**Xenopus tropicalis Ubiquinone biosynthesis protein COQ9, mitochondrial (coq9)**

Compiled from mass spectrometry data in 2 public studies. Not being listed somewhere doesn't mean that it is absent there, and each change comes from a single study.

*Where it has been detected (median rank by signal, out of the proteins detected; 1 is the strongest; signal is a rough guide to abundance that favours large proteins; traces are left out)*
• embryo — no. 860 of 1900 (1 study)
• toe tip — no. 1300 of 2300 (1 study)
• toe tip with claw — no. 1300 of 2100 (1 study)